**Jade3 – Jade family PHD finger 3, Rattus norvegicus [A0A8I5ZTH1]**

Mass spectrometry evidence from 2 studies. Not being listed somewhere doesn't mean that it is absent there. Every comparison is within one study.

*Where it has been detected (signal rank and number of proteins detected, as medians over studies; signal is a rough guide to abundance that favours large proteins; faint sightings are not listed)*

INS-1 cells	no. 3200 of 5000 (1 study)
INS-1E cells	no. 4900 of 10000 (1 study)

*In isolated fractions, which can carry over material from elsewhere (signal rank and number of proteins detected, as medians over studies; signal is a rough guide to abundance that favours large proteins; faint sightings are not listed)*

INS-1E cells, nucleus	no. 2300 of 9300 (1 study)

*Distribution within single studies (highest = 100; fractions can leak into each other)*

fractions of INS-1E cells: nucleus 100, membranes 50, whole 26, cytoplasm 9

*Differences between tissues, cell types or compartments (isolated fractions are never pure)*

cytoplasm vs total lysate — Rattus norvegicus INS-1E cells — 4.1-fold lower (n=3)
membrane fraction vs total lysate — Rattus norvegicus INS-1E cells — 1.6-fold higher (n=3)
nucleus vs total lysate — Rattus norvegicus INS-1E cells — 3.7-fold higher (n=3)